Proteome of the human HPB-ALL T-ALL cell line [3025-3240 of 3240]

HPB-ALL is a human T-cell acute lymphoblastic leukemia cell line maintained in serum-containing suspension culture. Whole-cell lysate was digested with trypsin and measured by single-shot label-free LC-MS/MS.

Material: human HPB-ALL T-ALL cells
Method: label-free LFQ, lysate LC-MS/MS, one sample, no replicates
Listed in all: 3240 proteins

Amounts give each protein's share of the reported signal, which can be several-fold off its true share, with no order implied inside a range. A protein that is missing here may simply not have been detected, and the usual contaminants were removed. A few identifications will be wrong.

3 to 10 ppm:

ACBD6
ACOT8
AFG2B
AIDA
AKAP17A
AKT1
ALDH1B1
ALG1
ANKRD13A/ANKRD13D
ANLN
ARFIP2
ARHGAP19
ARID4B
ASL
ATAD5
ATF7
ATG13
ATP2B1/ATP2B3
BAG4
BAZ2A
BEND3
BICD2
BPGM
C11orf68
C17orf75
CAAP1
CASP4/CASP5
CBL
CCDC134
CCNB2
CD300A
CENPO
CENPQ
CEP131
CEP41
CEP76
CHMP7
CHUK
CKAP2L
CLIP1
CLK3
CTU1
CWC25
CXXC1
CYP20A1
DCAKD
DNAJC1
DNAJC21
DOCK10
DSN1
DTL
DTX1
EIF2D
EIF4ENIF1
ELMOD2
EMC4
EPHB6
ESCO2
ETNK1
FAM120B
FAM76A
FAM91A1
FHL2
FNBP4
FOXP4
FUT8
GAN
GBA1
GGA3
GGPS1
GIPC1/GIPC3
GOLIM4
GTF2H2C/GTF2H2
HAUS3
HAUS5
HEATR5B
HECTD1
HJURP
HPS4
INPP5B
INPP5K
INTS10
INTS5
INTS6L
IRF2
ITK
ITPR2
KANSL3
KIAA2013
KIF20B
KLC4
LIN9
LUZP1
MAGED1
MARK3
MED1
MED8
METTL2B
MGA
MIDEAS
MIER1
MPG
MRPS18A
MTSS2
MYO9B
NCR2
NDUFA12
NDUFA7
NOL8
NOTCH1
NOTCH3
NPEPL1
NUMB/NUMBL
OVCA2
PAFAH2
PAXIP1
PCCA
PCCB
PCGF5
PDK3
PEA15
PINX1/SOX7
PLEKHA2
PLEKHG1
PMF1
POGLUT1
POLR3A
POLR3B
PPFIA1
PRMT6
PRUNE1
PSTPIP2
PTGR2
PTTG1/PTTG2
PURB
RAB43
RABEP2
RABL3
RCOR3
RGPD8
RING1
RPUSD2
SASS6
SDHD
SELENOS
SETD1A/SETD1B
SETX
SFXN4
SH3BP1
SLC25A32
SMG8
SRFBP1
SUN1
SYNRG
TBC1D1
TFAP4
THAP12
TJAP1
TMEM131L
TMSB15B/TMSB15A
TMUB2
TNRC6C/TNRC6A
TRUB1
TTC5
TTF2
UCKL1
ULK1
USP16
VPS26C
VPS37B
VTI1B
WDR62
XRCC3
YTHDC2
ZEB1
ZFC3H1
ZNF579
ZNF646

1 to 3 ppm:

ABHD3
AKAP9
ASAP1
BSDC1
CBFA2T2
CDCA3
CDK5RAP2
CEP78
CHFR
CIZ1
CRACR2A
E2F8
GPBP1
INO80B
KAT6A
KLHL7
LRRC41
MELK
NEIL3
PROSER1
PTPN12
PTPRE
SIPA1L1
SMG7
SP3
SRSF8
THAP4
TNRC6B
TRIO
TUBGCP5
TUT4
TWF1
ZBED1
ZBTB11
ZNF320/ZNF701/ZNF888/…

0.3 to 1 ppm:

CES2
MBTD1
MTG2